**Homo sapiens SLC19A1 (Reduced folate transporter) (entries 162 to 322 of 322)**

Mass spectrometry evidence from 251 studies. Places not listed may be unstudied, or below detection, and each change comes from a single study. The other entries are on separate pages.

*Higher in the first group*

- Torin plus ATR inhibitor vs Torin alone, in cultured human cells (FamC set): 1.3-fold (n=4)
- 14 days of differentiation (PBS) vs undifferentiated, in human neural stem cells differentiated in culture for 14 days vs human neural stem cells in culture: 1.8-fold (n=3)
- chloroquine vs untreated, in human Hap1 cells: 1.7-fold (n=2)
- chloroquine vs untreated, both DDI2 knockout, in human Hap1 cells: 1.5-fold (n=2)
- BRG1 knockout after 8 months vs early time point, in human HCT116 colorectal cancer cells: 1.5-fold (n=2)
- indisulam (24 h) vs DMSO, in human HCT116 cells: 1.7-fold (n=6)
- cPDS vs untreated, in human HEK293T cells: 1.5-fold (n=5)
- LYSET knockout vs wild type, in lysosomes purified from human HEK293T cells: 7.6-fold (n=3)
- basal-out suspension culture vs Matrigel culture, both in differentiation medium for 6 days, in human jejunal enteroids derived from adult stem cells: 8.6-fold (n=4)
- chronic BRAF-inhibitor resistant vs parental, both DMSO-treated, in human K029A melanoma cells: 1.5-fold (n=3)
- MYLIP knockdown vs non-targeting control, in lysosomes isolated by Lyso-IP from human K562 CRISPRi cells (total lysosomal extract): 1.5-fold (n=3)
- ATP6V1E1 knockdown vs non-targeting control, in lysosomes isolated by Lyso-IP from human K562 CRISPRi cells (total lysosomal extract): 1.9-fold (n=3)
- rosiglitazone vs DMSO (4 days), in in vitro differentiated human SGBS adipocytes: 2.2-fold (n=4)
- 10 µM TBBPS vs DMSO (4 days), in in vitro differentiated human SGBS adipocytes: 1.7-fold (n=4)
- 10 µM TCBPS vs DMSO (4 days), in in vitro differentiated human SGBS adipocytes: 1.7-fold (n=4)
- rosiglitazone vs DMSO (8 days), in in vitro differentiated human SGBS adipocytes: 2.6-fold (n=3); this study has 2 more such comparisons
- VZV infection (30 h) vs uninfected, in human SK-N-BE2 neuroblastoma cells: quantified only in VZV 30 h (n=4)

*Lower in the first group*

- gefitinib (48 h) vs untreated, both with control siRNA, in human A431 epidermoid carcinoma cells: 1.6-fold (n=3)
- doxycycline-induced EWSR1-FLI1 knockdown vs untreated, in human A673 Ewing sarcoma cells with doxycycline-inducible EWSR1-FLI1 shRNA: 2.2-fold (n=3)
- interferon gamma vs untreated, in cultured human brain endothelial cells: 2-fold (n=3)
- development group (neonates and infants) vs children and adults, in brain microvessels isolated from post-mortem human cortex: 3.3-fold (n=10)
- covalent PIN1 inhibitor CL41 vs DMSO, in cultured human cells: 1.3-fold (n=2)
- Torin vs DMSO, in cultured human cells (FamC set): 1.6-fold (n=4)
- cysteine vs untreated, in human cultured cells: 2.1-fold (n=3)
- embryoid bodies vs iPSCs, in embryoid bodies differentiated from human hi12 iPSCs vs human hi12 induced pluripotent stem cells: 1.7-fold (n=3)
- embryoid body differentiation vs undifferentiated stem cells, in embryoid bodies differentiated from human H9 embryonic stem cells vs human H9 embryonic stem cells: 1.4-fold (n=3)
- doxycycline-induced EWSR1-FLI1 knockdown vs untreated, in human EW-7 Ewing sarcoma cells with doxycycline-inducible EWSR1-FLI1 shRNA: 1.9-fold (n=3)
- YRDC knockdown vs control knockdown, both in high threonine medium, in human GSC456 glioblastoma stem cells: 1.5-fold (n=4)
- COX6B1 knockout vs wild type, in human HEK293 cells: 1.6-fold (n=3)
- ATP5F1B knockout vs wild type, in human HEK293 cells: 1.6-fold (n=3)
- doxycycline-induced SPG7 E409Q vs uninduced (DMSO), in human HEK cells with inducible His-tagged SPG7: 1.7-fold (n=5)
- chronic heat stress 39 °C for 1 day vs 37 °C, Hsp90β knockout, in human HEK293T cells: 1.5-fold (n=3)
- CRISTA (SMIM26) knockout vs scramble control, in mitochondria isolated from human HEK293T cells: 1.9-fold (n=4)
- MLN4924 vs DMSO in cysteine-free medium, in human HEK293T cells: 1.8-fold (n=4)
- 14 days on 2D polystyrene vs day 0, in CD34-positive hematopoietic stem cells from mobilized peripheral blood of healthy donors, expanded in vitro: 2.2-fold (n=4)
- 14 days on 3D PDMS scaffolds vs day 0, in CD34-positive hematopoietic stem cells from mobilized peripheral blood of healthy donors, expanded in vitro: 2.2-fold (n=4)
- PHD2 and GSTP1 double knockout vs control, in human HT29 colorectal cancer cells: 2.1-fold (n=3)
- 25 µM mitragynine (24 h) vs DMSO vehicle, in human HT-29 colorectal adenocarcinoma cells: 1.5-fold (n=5)
- replicative senescent vs proliferative, in NP-40-insoluble fraction of human IMR90 lung fibroblasts: 2.1-fold (n=4)
- replicative senescent vs proliferative, both ATP-supplemented, in NP-40-insoluble fraction of human IMR90 lung fibroblasts: 2.3-fold (n=4)
- replicative senescent vs proliferative, in NP-40-soluble fraction of human IMR90 lung fibroblasts: 1.6-fold (n=4)
- replicative senescent vs proliferative, both ATP-supplemented, in NP-40-soluble fraction of human IMR90 lung fibroblasts: 1.6-fold (n=4)
- Inflachromene (5 days) vs untreated, in proliferative early-passage human IMR90 lung fibroblasts: 3.9-fold (n=3)
- serum starvation (0.01% FBS, 1 day) vs complete medium, in proliferative early-passage human IMR90 lung fibroblasts: 2.7-fold (n=3)
- replicative senescence vs proliferative cells, in human IMR90 lung fibroblasts: 1.6-fold (n=4)
- induced hepatocytes vs iPSCs, both control, in induced hepatocytes differentiated from human iPSCs in culture vs human induced pluripotent stem cells: quantified only in iPSC control (n=5)
- Ngn2-induced neurons (18 days) vs hiPSCs, in human hiPSC-derived Ngn2-induced neurons vs human hiPSCs: 2.6-fold (n=2)
- day 1 vs day 0 of neuronal differentiation, in H9 human embryonic stem cells differentiating into induced neurons by NGN2 induction: 1.8-fold (n=2)
- day 2 vs day 0 of neuronal differentiation, in H9 human embryonic stem cells differentiating into induced neurons by NGN2 induction: 2.4-fold (n=2)
- day 4 vs day 0 of neuronal differentiation, in H9 human embryonic stem cells differentiating into induced neurons by NGN2 induction: 5.3-fold (n=2)
- day 6 vs day 0 of neuronal differentiation, in H9 human embryonic stem cells differentiating into induced neurons by NGN2 induction: 5.1-fold (n=2); this study has 3 more such comparisons
- day 7 of neuronal induction vs undifferentiated iPSCs, in human iPSC-derived cells carrying doxycycline-inducible NGN2, cultured feeder-free: 2.5-fold (n=3)
- day 14 of neuronal induction vs undifferentiated iPSCs, in human iPSC-derived cells carrying doxycycline-inducible NGN2, cultured feeder-free: 1.5-fold (n=3)
- day 17 of differentiation vs day 0, in human induced pluripotent stem cells differentiated into keratinocytes in culture: quantified only in Day 0 (n=5)
- PMA vs untreated, in SNORD91A-inactivated cells, in human K562 cells with SNORD91A gene inactivated: quantified only in SNORD91A KO untreated (n=4)
- differentiation day 2 (48 h) vs proliferating myoblasts (day -1), in immortalized human KM155C25 skeletal muscle satellite cells: 1.3-fold (n=3)
- differentiation day 3 (72 h) vs proliferating myoblasts (day -1), in immortalized human KM155C25 skeletal muscle satellite cells: 1.6-fold (n=3)
- differentiation day 4 (96 h) vs proliferating myoblasts (day -1), in immortalized human KM155C25 skeletal muscle satellite cells: 1.6-fold (n=3)
- compound T (48 h) vs DMSO, in human LNCaP cells: 1.6-fold (n=3)
- day 15 of differentiation vs day 0, wild type, in human LUHMES cells differentiated towards neurons in culture: 2.5-fold (n=3)
- dexamethasone plus spironolactone 10 µM vs solvent control, in human MM1.S multiple myeloma cells: 2.3-fold (n=4)
- dexamethasone plus spironolactone 10 µM vs dexamethasone alone, in human MM1.S multiple myeloma cells: 1.6-fold (n=4)
- 100 nM crenolanib vs DMSO control, in extracellular vesicles secreted by human MOLM-14 acute myeloid leukemia cells: 1.8-fold (n=3)
- 10 nM crenolanib plus 50 nM HPI-1 vs DMSO control, in extracellular vesicles secreted by human MOLM-14 acute myeloid leukemia cells: 1.3-fold (n=3)
- IFN-γ (48 h) vs no IFN-γ, both with negative control siRNA, in human NCI-H1944 lung adenocarcinoma cells: 1.5-fold (n=3)
- IFN-γ (48 h) vs no IFN-γ, both with PTP4A1 siRNA, in human NCI-H1944 lung adenocarcinoma cells: 1.9-fold (n=3)
- doxycycline-induced CDS2 knockout vs DMSO vehicle, in human OMM2.5 uveal melanoma cells expressing Cas9 with a doxycycline-inducible CDS2 sgRNA: 2.2-fold (n=3)
- 5 uM brequinar (24 h) vs DMSO, in human PaTu-8902 pancreatic cancer cells: 1.6-fold (n=3)
- 500 nM brequinar (7 days) vs DMSO, in human PaTu-8902 pancreatic cancer cells: 1.4-fold (n=3)
- 5 uM brequinar (7 days) vs DMSO, in human PaTu-8902 pancreatic cancer cells: 4.2-fold (n=3)
- compound T (48 h) vs DMSO, in human PC3 cells: 1.8-fold (n=3)
- doxycycline-induced EWSR1-FLI1 knockdown vs untreated, in human RD-ES Ewing sarcoma cells with doxycycline-inducible EWSR1-FLI1 shRNA: 2.2-fold (n=3)
- day 3 vs day 0 of neuronal induction, 2D culture, in human ReNcell neural stem cells differentiated into neurons: 3.2-fold (n=2)
- day 8 vs day 0 of neuronal induction, 2D culture, in human ReNcell neural stem cells differentiated into neurons: 2.1-fold (n=2)
- day 18 vs day 0 of neuronal induction, 2D culture, in human ReNcell neural stem cells differentiated into neurons: 1.7-fold (n=2)
- CTCF degradation by IAA (24 h) vs untreated, in human SEM B-cell acute lymphoblastic leukemia cells carrying an auxin-inducible degron on CTCF: 1.5-fold (n=3)
- CTCF degradation by IAA (48 h) vs untreated, in human SEM B-cell acute lymphoblastic leukemia cells carrying an auxin-inducible degron on CTCF: 1.9-fold (n=3)
- differentiated vs undifferentiated, wild type, in human SH-SY5Y neuroblastoma cells: 2-fold (n=3)
- differentiation for 10 days vs undifferentiated, wild type, in human SH-SY5Y neuroblastoma cells: 1.7-fold (n=3)
- CDS2 knockout vs control sgRNA, in human SK-MEL-2 melanoma cells: 1.6-fold (n=4)
- hypoxia vs normoxia, both at pH 6.4, in human SW1222 colorectal cancer cells: 2-fold (n=3)
- acidic pH 6.4 vs pH 7.4, both in hypoxia, in human SW1222 colorectal cancer cells: 2-fold (n=3)
- SW620 vs SW480 cells, in human SW620 colorectal adenocarcinoma cells vs human SW480 colorectal adenocarcinoma cells: 1.5-fold (n=3)

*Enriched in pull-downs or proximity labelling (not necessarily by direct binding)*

- wild-type KRAS PhastID pull-down vs no-bait control, in PhastID proximity-labeling streptavidin pull-downs from human A549 cells: quantified only in KRAS WT bait (n=3)
- KRAS G12C PhastID pull-down vs no-bait control, in PhastID proximity-labeling streptavidin pull-downs from human A549 cells: quantified only in KRAS G12C bait (n=3)
- KRAS G12D PhastID pull-down vs no-bait control, in PhastID proximity-labeling streptavidin pull-downs from human A549 cells: quantified only in KRAS G12D bait (n=3)
- KRAS G12V PhastID pull-down vs no-bait control, in PhastID proximity-labeling streptavidin pull-downs from human A549 cells: quantified only in KRAS G12V bait (n=3)
- CD9-TurboID vs cytosolic TurboID, 30 min biotin, in streptavidin pull-downs of biotinylated proteins from CD9-knockout human A549 lung epithelial cells: quantified only in CD9 uninfected 30 min (n=3)
- CD9-TurboID vs cytosolic TurboID, 60 min biotin, in streptavidin pull-downs of biotinylated proteins from CD9-knockout human A549 lung epithelial cells: quantified only in CD9 uninfected 60 min (n=3)
- CD9-TurboID vs cytosolic TurboID, 240 min biotin, in streptavidin pull-downs of biotinylated proteins from CD9-knockout human A549 lung epithelial cells: quantified only in CD9 uninfected 240 min (n=3)
- 2E7 antibody pull-down vs control IgG pull-down, both with in situ crosslinking, in antibody pull-downs from live cultured human cells: quantified only in 2E7 crosslinked (n=2)
- UXT BioID vs EGFP BioID, with FBS, in streptavidin pull-downs of BioID-labelled proteins from human Flp-In T-REx 293 cells: quantified only in UXT FBS (n=3)
- Kir2.1 wild-type BioID vs transmembrane control BioID, in BirA*-FLAG bait BioID streptavidin pull-downs from human Flp-In T-REx 293 cells: 6.8-fold (n=3)
- Kir2.1 Δ314-315 mutant BioID vs transmembrane control BioID, in BirA*-FLAG bait BioID streptavidin pull-downs from human Flp-In T-REx 293 cells: 2.8-fold (n=3)
- LYN-miniTurbo pull-down vs GFP-miniTurbo, both DMSO, in streptavidin pull-downs of miniTurbo proximity labelling in human Flp-In T-REx 293 cells: 12-fold (n=3)
- EGFP-MAST1 truncation mast27 pull-down vs EGFP alone, in GFP-Trap pull-downs from human HEK293 cells overexpressing EGFP-tagged constructs: 12-fold (n=3)
- EGFP-MAST1 truncation mast116 pull-down vs EGFP alone, in GFP-Trap pull-downs from human HEK293 cells overexpressing EGFP-tagged constructs: 12-fold (n=3)
- EGFP-MAST1 truncation mast168 pull-down vs EGFP alone, in GFP-Trap pull-downs from human HEK293 cells overexpressing EGFP-tagged constructs: 11-fold (n=3)
- full-length NTR protein bait vs eDHFR control bait, in Virotrap anti-FLAG pull-downs of particles from human HEK293T cells: 2.1-fold (n=3)
- biotinylated glycoproteins vs non-biotinylated background, parental cells, in cell surface of human 293T cells: 42-fold (n=4)
- biotinylated glycoproteins vs non-biotinylated background, TECPR2 mutant cells, in cell surface of human 293T cells: 120-fold (n=4)
- miniTurbo-CSNK1G1 (30 min biotin) vs miniTurbo-V5 alone (60 min biotin), in streptavidin pull-downs from human HEK293T cells: quantified only in CK1γ1 bait (n=3)
- ZDHHC20(Y181G) vs wild-type ZDHHC20, both labelled with 18-Bz probe, in probe-labelled, click-enriched proteins from human HEK293T cells overexpressing ZDHHC20: quantified only in Y181G mutant (n=4)
- with hydroxylamine vs without hydroxylamine, in acyl-biotin exchange pull-downs from human HEK293T cells: 20-fold (n=2)
- RPL19-9xFLAG pull-down vs parental HEK293T pull-down, in anti-FLAG pull-downs from human HEK293T cells: 2.2-fold (n=4)
- PRICKLE3 miniTurboID vs miniTurboID alone, in streptavidin pull-downs of biotinylated proteins from human HEK293 T-REx cells expressing miniTurboID-V5: 5.4-fold (n=5)
- surface-biotinylated capture vs control capture, hypoxia, in streptavidin pull-downs from patient-derived glioblastoma culture U3017MG: quantified only in Surface hypoxia (n=3)
- endocytosed biotinylated capture vs control capture, hypoxia, in streptavidin pull-downs from patient-derived glioblastoma culture U3017MG: quantified only in Endocytosed hypoxia (n=3)
- surface-biotinylated capture vs control capture, normoxia, in streptavidin pull-downs from human U87MG glioma cells: quantified only in Surface normoxia (n=3)
- endocytosed biotinylated capture vs control capture, normoxia, in streptavidin pull-downs from human U87MG glioma cells: quantified only in Endocytosed normoxia (n=3)

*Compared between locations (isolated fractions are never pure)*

- isolated cerebral vessels vs bulk cortical tissue, in cortical brain tissue of healthy adult humans: 20-fold higher (n=4)
- fibroblasts vs iPSCs, in Homo sapiens: 2.5-fold lower (n=3)
- foreskin fibroblasts vs H9 embryonic stem cells, in Homo sapiens: 1.6-fold lower (n=3)
- foreskin fibroblasts vs HS980 embryonic stem cells, in Homo sapiens: 1.4-fold lower (n=3)
- microsomes vs cell lysate, in human HEK293T cells expressing cleavable epitope-tagged REEP5: 2.4-fold higher (n=3)
- microsomes vs cell lysate, in human HEK293T cells expressing cleavable epitope-tagged SEC61b: 1.7-fold higher (n=3)
- 30,000 g pellet vs 10,000 g pellet, in extracellular vesicles from conditioned medium of human Jurkat cells: 2.1-fold higher (n=3)
- nucleus vs cytosol, in human neural stem cells: 2.2-fold higher (n=4)
- RKO cells vs iPSCs, in Homo sapiens: 1.3-fold lower (n=3)
- extracellular vesicles vs whole cell lysate, in Homo sapiens trophectoderm stem cells: quantified only in EVs (n=6)

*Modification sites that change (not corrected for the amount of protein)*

- K479 ubiquitination (GlyGly-Lys) (P41440): SARS-CoV-2 infection (24 h) vs mock, in human A549-ACE2 cells: 2.7-fold higher (n=4)
- K479 ubiquitination (GlyGly on lysine) (P41440): CSK inhibitor (5 min) vs DMSO, in human TMD8 B-cell lymphoma cells: 2-fold higher (n=2)
- S225 phosphorylation (P41440): 30 min anti-IgM stimulation vs unstimulated, both with DMSO solvent, in human BL-2 Burkitt lymphoma cells: 1.7-fold higher (n=2)
- S225 phosphorylation (P41440): MRTX1257 (24 h) vs DMSO, in human NCI-H358 lung cancer cells: 1.3-fold lower (n=4)
- S225 phosphorylation (P41440): MRTX1257 (24 h) vs DMSO, in human MIA PaCa-2 pancreatic cancer cells: 1.6-fold lower (n=4)
- S225 phosphorylation (P41440): cisplatin for 24 h vs untreated, V5 control cells, in human OVCAR5 ovarian cancer cells: 1.8-fold lower (n=4)
- S225 phosphorylation (P41440): cisplatin for 24 h vs untreated, V5-CT45 cells, in human OVCAR5 ovarian cancer cells: 3-fold lower (n=4)
- S225 phosphorylation (P41440): copanlisib (24 h) vs vehicle control (24 h), in human pancreatic ductal adenocarcinoma cells: 4-fold lower (n=3)
- S225 phosphorylation (P41440): copanlisib plus subasumstat (24 h) vs vehicle control (24 h), in human pancreatic ductal adenocarcinoma cells: 4.8-fold lower (n=3)
- S225 phosphorylation (P41440): DYRK1B-SFB overexpression (doxycycline, 36 h) vs DYRK1B control line, in human RPE1 epithelial cells: 1.3-fold lower (n=2)
- S225 phosphorylation (P41440): LB-100 (4 µM, 12 h) vs untreated, in human SW-480 colorectal adenocarcinoma cells: 1.5-fold lower (n=4)
- S225 phosphorylation (P41440): 10 µM ALGERNON (72 h) vs untreated, in human U251 glioblastoma cells: 2.1-fold higher (n=4)
- S485 phosphorylation (P41440): cisplatin for 24 h vs untreated, V5 control cells, in human OVCAR5 ovarian cancer cells: 4-fold lower (n=4)
- S485 phosphorylation (P41440): cisplatin for 24 h vs untreated, V5-CT45 cells, in human OVCAR5 ovarian cancer cells: 4.7-fold lower (n=4)
- S485 phosphorylation (P41440): USP7 inhibitor (4 h) vs untreated, in human retinal pigment epithelial cells: 1.8-fold higher (n=2)
- S485 phosphorylation (P41440): okadaic acid vs untreated, in human retinal pigment epithelial cells: 1.6-fold higher (n=3)
- S499 phosphorylation (P41440): 30 min anti-IgM stimulation vs unstimulated, both with DMSO solvent, in human BL-2 Burkitt lymphoma cells: 1.5-fold higher (n=2)
- S499 phosphorylation (P41440): cisplatin for 24 h vs untreated, V5-CT45 cells, in human OVCAR5 ovarian cancer cells: 1.9-fold higher (n=4)
- S499 phosphorylation (P41440): USP7 inhibitor (2 h) vs untreated, in human retinal pigment epithelial cells: 2.5-fold higher (n=3)
- S499 phosphorylation (P41440): USP7 inhibitor (4 h) vs untreated, in human retinal pigment epithelial cells: 3.7-fold higher (n=2)
- S5 phosphorylation (P41440): 30 min anti-IgM stimulation vs unstimulated, both with DMSO solvent, in human BL-2 Burkitt lymphoma cells: 1.6-fold higher (n=2)
- S5 phosphorylation (P41440): 10% serum (10 min) vs untreated, in human BT-474 cells: 1.6-fold higher (n=4)
- S5 phosphorylation (P41440): 10% serum (10 min) vs untreated, in human cardiac myocytes (HCM) in culture: 160-fold higher (n=4)
- S5 phosphorylation (P41440): 10% serum (10 min) vs untreated, in human DLD-1 cells: 37-fold higher (n=4)
- S5 phosphorylation (P41440): Salmonella infection (30 min) vs uninfected, in human HCT116 cells: 2.5-fold higher (n=3)
- S5 phosphorylation (P41440): Salmonella infection (2 h) vs uninfected, in human HCT116 cells: 1.6-fold higher (n=3)
- S5 phosphorylation (P41440): Salmonella infection for 2 h vs 30 min, in human HCT116 cells: 1.6-fold lower (n=3)
- S5 phosphorylation (P41440): 10% serum (10 min) vs untreated, in human ML-1 cells: 98-fold higher (n=4)
- S5 phosphorylation (P41440): cisplatin for 24 h vs untreated, V5 control cells, in human OVCAR5 ovarian cancer cells: 2.5-fold lower (n=4)
- S5 phosphorylation (P41440): cisplatin for 24 h vs untreated, V5-CT45 cells, in human OVCAR5 ovarian cancer cells: 3.5-fold lower (n=4)
- S5 phosphorylation (P41440): USP7 inhibitor (4 h) vs untreated, in human retinal pigment epithelial cells: 1.4-fold higher (n=2)
- S5 phosphorylation (P41440): 4 days vs 0 min of differentiation, in human pluripotent stem cells differentiating into cerebral organoids: 1.3-fold lower (n=4)
- S5 phosphorylation (P41440): 8 days vs 0 min of differentiation, in human pluripotent stem cells differentiating into cerebral organoids: 1.6-fold lower (n=4)
- S503 phosphorylation (P41440): USP7 inhibitor (2 h) vs untreated, in human retinal pigment epithelial cells: 2-fold higher (n=3)
- S503 phosphorylation (P41440): USP7 inhibitor (4 h) vs untreated, in human retinal pigment epithelial cells: 3-fold higher (n=2)
- S515 phosphorylation (P41440): Salmonella infection (30 min) vs uninfected, in human HCT116 cells: 3.5-fold higher (n=3)
- S515 phosphorylation (P41440): Salmonella infection (2 h) vs uninfected, in human HCT116 cells: 2.4-fold higher (n=3)
- S515 phosphorylation (P41440): USP7 inhibitor (4 h) vs untreated, in human retinal pigment epithelial cells: 1.4-fold lower (n=2)
- S515 phosphorylation (P41440): okadaic acid vs untreated, in human retinal pigment epithelial cells: 1.5-fold higher (n=3)
- S583 phosphorylation (P41440): 10% serum (10 min) vs untreated, in human DLD-1 cells: 13-fold higher (n=4)
- S583 phosphorylation (P41440): 10% serum (10 min) vs untreated, in human ML-1 cells: 11-fold higher (n=4)